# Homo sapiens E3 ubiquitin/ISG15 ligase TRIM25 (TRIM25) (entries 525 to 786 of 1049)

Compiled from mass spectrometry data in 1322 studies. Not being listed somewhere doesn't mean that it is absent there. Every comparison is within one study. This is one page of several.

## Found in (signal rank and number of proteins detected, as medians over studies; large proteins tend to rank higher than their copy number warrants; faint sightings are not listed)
urinary bladder  #1100 of 3100 (2 studies, 580 to 1700)
amnion  #930 of 2100 (1 study)
monocyte-derived mature dendritic cells (Homo sapiens with Human alphaherpesvirus 2)  #1300 of 3900 (1 study)
pancreatic ductal adenocarcinoma xenograft (Homo sapiens with Mus musculus)  #1100 of 2800 (1 study)
tear fluid  #1100 of 2700 (6 studies, 490 to 1400)
oral squamous cell carcinoma  #1400 of 4600 (1 study)
cytotrophoblast progenitor cells  #1100 of 2900 (1 study)
brain  #1500 of 5700 (2 studies, 1400 to 1700)
blood serum  #750 of 1300 (1 study)
143B cells  #1400 of 4500 (1 study)
SK-MEL-2 cells  #1700 of 6600 (1 study)
testicular peritubular cells  #1000 of 2600 (2 studies, 570 to 1500)
HGEK-16 gingival keratinocytes (Homo sapiens with Aggregatibacter aphrophilus with Aggregatibacter actinomycetemcomitans)  #1200 of 3300 (1 study)
ascending colon  #980 of 2300 (1 study)
prostate  #1400 of 4700 (2 studies, 1300 to 1500)
diffuse intrinsic pontine glioma cells  #1200 of 3300 (1 study)
CD3+ T cells  #1200 of 3100 (1 study)
naive T cells  #1500 of 5400 (1 study)
activated CD4+ T cells  #1200 of 3400 (1 study)
kidney tubulointerstitium  #1700 of 6800 (1 study)
NCI-H2030 cells  #1600 of 5600 (2 studies, 900 to 2200)
CD8+ T cell clones  #1100 of 2800 (1 study)
SQ20B cells  #1200 of 3200 (1 study)
skeletal muscle  #1400 of 4200 (5 studies, 1000 to 2100)
hepatocyte spheroids  #1200 of 3200 (3 studies, 1100 to 1300)
HEK293T cells (Homo sapiens with Severe acute respiratory syndrome coronavirus 2)  #1500 of 5200 (1 study)
distal colon  #840 of 1600 (1 study)
pelvis  #1600 of 5400 (1 study)
UMRC-2 cells  #1000 of 2400 (1 study)
hepatocytes  #1300 of 3500 (7 studies, 870 to 1700)
bone marrow mesenchymal stem cells  #1600 of 5500 (2 studies, 940 to 2200)
SiHa cells  #810 of 1400 (1 study)
kidney  #1300 of 3900 (5 studies, 1200 to 2100)
B cells  #1200 of 2900 (3 studies, 1100 to 1300)
chorionic villi  #830 of 1500 (1 study)
primary hepatocytes  #1600 of 5400 (2 studies, 1400 to 1800)
IMR-90 cells  #1900 of 7500 (1 study)
bone marrow  #1300 of 3800 (2 studies, 1200 to 1400)
skeletal muscle fibers  #1100 of 2400 (2 studies, 990 to 1100)
kidney tubules  #1500 of 5000 (1 study)
bone marrow leukemic blasts  #1000 of 2200 (1 study)
adrenal gland  #1700 of 6300 (3 studies, 1200 to 1800)
BT12 cells  #1100 of 2400 (1 study)
metastatic tumor  #1000 of 2100 (1 study)
induced regulatory T cells  #1300 of 3500 (1 study)
2102Ep cells  #1200 of 3200 (1 study)
OV231 cells  #1900 of 7200 (1 study)
neuroblastoma cells  #1400 of 3800 (1 study)
HFF cells infected with parasites (Toxoplasma gondii with Homo sapiens)  #1400 of 4000 (1 study)
CHLA-266 cells  #1200 of 2700 (1 study)
stem cell-derived cerebral organoids  #1700 of 5600 (1 study)
left atrium  #1600 of 5300 (1 study)
HEL cells  #1700 of 5500 (1 study)
bone marrow mesenchymal progenitor cells  #1300 of 3500 (1 study)
vertebra bone marrow  #1700 of 5400 (1 study)
MelJuSo cells  #1600 of 5000 (2 studies, 680 to 2500)
lymph node  #1000 of 2000 (1 study)
blood platelets  #1300 of 3200 (3 studies, 850 to 1300)
olfactory neuroepithelial cells  #1200 of 2900 (1 study)
myoblasts (Homo sapiens with Zika virus)  #1300 of 3300 (1 study)
thyroid gland  #1500 of 4100 (2 studies, 1200 to 1700)
MDA-MB-415 cells  #1400 of 4000 (1 study)
granulosa cells  #1400 of 4000 (4 studies, 930 to 2000)
stratum corneum  #1400 of 3500 (1 study)
peripheral blood leukocytes  #1400 of 4100 (1 study)
epithelium overlying fibroblastic foci  #1100 of 2500 (1 study)
UPMM3 cells  #1300 of 3200 (1 study)
glomeruli  #1400 of 3800 (2 studies, 850 to 2000)
epidermal keratinocytes  #1200 of 2900 (3 studies, 610 to 1400)
regulatory T cells  #1300 of 3100 (1 study)
myotubes  #1400 of 3500 (2 studies, 1200 to 1500)
SH-SY5Y cells  #2000 of 7300 (14 studies, middle half 1300 to 2400)
bone marrow stromal stem cells  #1400 of 3700 (1 study)
imBMEP-A cells  #1400 of 3500 (1 study)
esophageal epithelium  #1200 of 2500 (1 study)
sputum  #1200 of 2600 (1 study)
hESC-derived organoids  #2000 of 7200 (1 study)
CuFi-5 cells  #1400 of 3700 (1 study)
NCI-H23 cells  #1700 of 5400 (2 studies, 1300 to 2200)
NCH82 cells  #1200 of 2600 (1 study)
brain organoids (Homo sapiens with Oropouche virus)  #1700 of 5200 (1 study)
small airway  #1200 of 2600 (1 study)
embryonic stem cells  #2000 of 7200 (5 studies, 1900 to 2900)
terminal ileum  #920 of 1500 (1 study)
sperm  #1700 of 5000 (4 studies, 760 to 2900)
adrenal medulla  #1200 of 2400 (1 study)
macrophages  #1400 of 3600 (2 studies, 1200 to 1700)
VCaP cells  #1900 of 6300 (2 studies, 1000 to 2800)
AC16 cells  #1900 of 6500 (2 studies, 1600 to 2200)
coronary artery endothelial cells  #1500 of 3900 (4 studies, 120 to 2600)
conventional CD4+ T cells  #1300 of 3000 (1 study)
HEK293T cells  #1800 of 5500 (41 studies, middle half 1300 to 2400)
fibroblastic foci  #1300 of 2700 (1 study)
THP-1 macrophages (Homo sapiens with Vaccinia virus)  #2100 of 7200 (1 study)
heart left ventricle  #2000 of 6800 (2 studies, 1600 to 2500)
endometrium  #1600 of 4000 (1 study)
thoracic aorta  #2000 of 6800 (1 study)
ES-2 cells  #1700 of 4800 (1 study)
CD8+ T cells  #1300 of 2800 (2 studies, 1100 to 1500)
kidney cortex  #1700 of 4600 (2 studies, 1400 to 2000)
visceral adipose tissue  #1200 of 2500 (1 study)
white matter  #2100 of 6900 (1 study)
myoblasts  #1300 of 2700 (2 studies)
NCI-H292 cells  #1100 of 2000 (1 study)
vertebra  #1900 of 5700 (1 study)
HMEC-1 cells  #1500 of 3300 (1 study)
CD4+ CAR-T cells  #1800 of 5100 (1 study)
T2 cells  #1800 of 4700 (1 study)
LP-1 cells  #2300 of 8100 (1 study)
LGG275 astrocytoma cells  #1900 of 5300 (1 study)
H9 embryonic stem cells  #1700 of 4600 (1 study)
DU145 cells  #2000 of 6200 (2 studies, 1700 to 2400)
HepaRG cells  #1200 of 2200 (3 studies, 780 to 1300)
glomerulus  #1100 of 1900 (3 studies, 1100 to 2400)
HD-MB03 cells  #1700 of 4300 (2 studies, 1400 to 2000)
urine  #1200 of 2300 (1 study)
OMM2.3 cells  #1500 of 3300 (1 study)
carotid artery  #1200 of 2200 (1 study)
Ewing sarcoma cells  #2200 of 7300 (1 study)
trophoblast stem cells  #1900 of 5200 (2 studies, 1200 to 2600)
pancreatic tumor stroma  #1200 of 1900 (1 study)
N/TERT-1 keratinocytes  #2200 of 6900 (1 study)
adipose-derived stem cells  #1500 of 3100 (1 study)
SUP-T1 cells  #1400 of 2700 (2 studies, 1300 to 1500)
carotid atherosclerotic plaque  #1800 of 4400 (1 study)
H1944 cells  #1400 of 2700 (1 study)
PEO1 cells  #2100 of 6300 (1 study)
colorectal adenoma  #1900 of 5200 (2 studies, 1600 to 2300)
skull  #1800 of 4200 (2 studies, 1500 to 2000)
glioblastoma tumor  #1500 of 3100 (1 study)
pelvis bone marrow  #2000 of 5500 (1 study)
cartilage chondrocytes  #1500 of 3100 (1 study)
786-O cells  #1200 of 1900 (2 studies, 1100 to 1300)
ocular surface  #1100 of 1600 (1 study)
prefrontal cortex  #2500 of 8500 (1 study)
HMC3 cells  #2500 of 8100 (2 studies, 1200 to 3700)
mural thrombus  #1100 of 1700 (1 study)
paraganglioma  #1600 of 3500 (1 study)
PeTa cells  #1700 of 3700 (1 study)
HCT-15 cells  #2100 of 5900 (2 studies, 1600 to 2700)
iPSC-derived endothelial cells  #2300 of 6700 (1 study)
aortic valve  #1700 of 3800 (1 study)
blood  #1600 of 3400 (1 study)
WPMY-1 cells  #1600 of 3100 (1 study)
SK-N-SH cells  #1600 of 3300 (1 study)
UPMM2 cells  #1600 of 3000 (1 study)
myocardium  #2200 of 6000 (1 study)
HBLAK cells  #1400 of 2400 (1 study)
femoral artery  #1700 of 3600 (1 study)
sonicate fluid  #1500 of 2700 (1 study)
cardiac fibroblasts  #1600 of 3200 (2 studies, 1300 to 2000)
Ramos cells  #1900 of 4500 (5 studies, 860 to 2800)
SCC-25 cells  #1700 of 3300 (1 study)
NT2-D1 cells  #2000 of 4800 (1 study)
pancreatic stroma  #1300 of 2000 (1 study)
induced pluripotent stem cells  #2600 of 7500 (16 studies, middle half 2000 to 3000)
pancreatic cancer cell lines  #1700 of 3500 (1 study)
meninges  #1600 of 3100 (1 study)
chronic lymphocytic leukemia cells  #1800 of 3800 (3 studies, 1200 to 2000)
thyroid  #1300 of 1900 (2 studies)
temporal artery  #1900 of 4200 (1 study)
NCI-H1650 cells  #1700 of 3300 (1 study)
gingival crevicular fluid (Homo sapiens with microbial community)  #1500 of 2500 (1 study)
HSMM-C3 cells  #1900 of 4100 (1 study)
subcutaneous adipose tissue  #1900 of 3900 (3 studies, 1400 to 2300)
DKFZ-BT66 cells  #2300 of 5700 (1 study)
dentate gyrus  #2100 of 4900 (1 study)
tumor-associated macrophages  #2100 of 4700 (2 studies, 600 to 3600)
LN-18 cells  #1500 of 2300 (1 study)
pancreatic stellate cells  #2000 of 4200 (1 study)
olfactory mucosa  #1800 of 3300 (1 study)
cerebral organoids  #2400 of 6100 (7 studies, 1000 to 3400)
SK-N-SH cells (Homo sapiens with Japanese encephalitis virus)  #1800 of 3200 (1 study)
anus  #1600 of 2600 (1 study)
iPS cells  #2100 of 4300 (3 studies, 1700 to 2100)
articular chondrocytes  #2700 of 7200 (1 study)
OMM2.5 cells  #1800 of 3400 (1 study)
MO3.13 cells  #1800 of 3200 (1 study)
amniotic fluid cells  #1700 of 2700 (1 study)
SK-MEL-239 cells  #2200 of 4700 (1 study)
skull bone marrow  #2100 of 4300 (1 study)
occipital artery  #2100 of 4200 (1 study)
telencephalic organoids  #2500 of 5900 (1 study)
infrarenal aorta  #1600 of 2300 (1 study)
Huh7 xenograft tumor (Homo sapiens with Mus musculus)  #2200 of 4400 (1 study)
cerebellum  #2000 of 3900 (1 study)
Mast97 cells  #3100 of 8700 (1 study)
dermis  #1600 of 2500 (2 studies, 1500 to 1800)
iPSC-derived midbrain progenitor cells  #2700 of 6700 (1 study)
cortical organoids  #2300 of 4800 (3 studies, 1100 to 4100)
right atrial appendage  #2100 of 3900 (1 study)
muscle-tendon tissue  #1800 of 3000 (1 study)
stem cell-derived cardiomyocyte aggregates  #2100 of 4000 (1 study)
induced hepatocytes  #2600 of 5900 (1 study)
soleus muscle  #2300 of 4700 (2 studies, 1800 to 2800)
neuroepithelial stem cells  #1900 of 3200 (1 study)
SK-N-SH cells (Homo sapiens with West Nile virus)  #2000 of 3200 (1 study)
Purkinje cells  #2000 of 3400 (1 study)
cerebral cortex  #2600 of 5600 (3 studies, 2600 to 4700)
colon submucosa/wall  #1900 of 3000 (1 study)
iPSC-derived cardiomyocytes  #2900 of 6500 (3 studies, 2400 to 3300)
VL-17A cells  #2800 of 6100 (1 study)
olfactory bulb  #2000 of 3000 (2 studies, 1900 to 2000)
KCNR cells  #3300 of 8700 (1 study)
cardiac microtissue  #2100 of 3300 (1 study)
HFF-1 cells (Homo sapiens with Monkeypox virus)  #2000 of 3000 (1 study)
bile duct  #2500 of 4600 (1 study)
heart  #2200 of 3500 (2 studies, 1700 to 2600)
ChiPS4 cells  #2300 of 3900 (1 study)
iPSC-derived neurons  #2900 of 6300 (2 studies, 1800 to 4000)
hippocampus  #2400 of 4100 (2 studies)
iPSC-derived cardiac cells  #3100 of 6800 (1 study)
neural progenitor cells  #2800 of 5700 (3 studies, 520 to 4700)
SK-N-BE(2)-C cells  #2600 of 4700 (1 study)
medulloblastoma  #3300 of 7700 (2 studies, 2300 to 4300)
hippocampal graft (Homo sapiens with Mus musculus)  #3300 of 7600 (1 study)
trophectoderm-like cells  #3500 of 8600 (1 study)
DAOY cells  #2900 of 5900 (2 studies, 2500 to 3400)
left ventricle  #2900 of 5600 (4 studies, 1800 to 4400)
HSC-6 cells  #2200 of 3200 (1 study)
MAST109 cells  #3600 of 8700 (1 study)
patient-derived glioblastoma cells  #2500 of 4100 (1 study)
middle temporal gyrus  #2200 of 3200 (1 study)
substantia nigra  #2800 of 5200 (1 study)
high-grade glioma  #2700 of 4600 (1 study)
temporal cortex  #2900 of 5300 (1 study)
kidney organoids  #2400 of 3500 (1 study)
interventricular septum  #3000 of 5400 (1 study)
iPSC-derived cardioids  #2800 of 4600 (1 study)
embryoid bodies  #3600 of 7200 (1 study)
perirhinal cortex  #3000 of 4900 (1 study)
iPSC-derived neural cells  #4000 of 8300 (1 study)
stem cell-derived islets  #3100 of 4700 (1 study)
medulloblastoma tumor  #4400 of 8300 (1 study)
double-positive cells  #3700 of 5800 (1 study)
BE(2)-C cells  #4400 of 7400 (1 study)
pluripotent stem cells  #3900 of 5600 (1 study)
germinal vesicle oocytes  #4100 of 6000 (1 study)
iPSC-derived midbrain dopaminergic neurons  #4500 of 6800 (2 studies, 3900 to 5000)
cardiac organoids  #4500 of 6600 (1 study)
iPSC-derived neuronal cells  #5000 of 7600 (1 study)

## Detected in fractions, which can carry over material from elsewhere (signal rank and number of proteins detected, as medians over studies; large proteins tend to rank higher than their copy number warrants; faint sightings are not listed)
SW1353 cells, ribosomes  #37 of 360 (1 study)
retinal pigment epithelium, mitochondria-enriched fraction  #370 of 4100 (1 study)
fibroblasts, organelles (Homo sapiens with Murine respirovirus)  #510 of 6700 (1 study)
engineered vascular tissue, ECM-enriched extract (guanidine)  #560 of 7800 (1 study)
H1299 cells, nuclear inclusions  #400 of 3300 (1 study)
fibroblasts, organelles  #590 of 6700 (1 study)
HCT116 cells, cytoplasm  #410 of 3000 (2 studies, 300 to 510)
HEK293F cells, sucrose cushion pellet  #360 of 2000 (1 study)
pancreatic cancer cell lines, nucleus  #440 of 2800 (1 study)
HEK293F cells, cytoplasm  #630 of 5700 (1 study)
K562 cells, NP-40-soluble fraction  #670 of 5400 (1 study)
HCT116 cells, membranes  #520 of 3100 (2 studies, 360 to 680)
IMR-90 cells, insoluble fraction  #870 of 7300 (1 study)
fibroblasts, nucleus (Homo sapiens with Murine respirovirus)  #840 of 6600 (1 study)
MM.1S cells, cell surface  #560 of 2900 (1 study)
PANC-1 cells, extracellular vesicles  #520 of 2500 (1 study)
MDA-MB-231 cells, culture medium  #570 of 3000 (1 study)
RPE1 cells, DNA-protein cross-links  #510 of 2200 (1 study)
fibroblasts, nucleus  #920 of 6600 (1 study)
liver, microsomes  #720 of 3800 (1 study)
MCF-7 cells, extracellular vesicles  #570 of 2400 (2 studies, 550 to 600)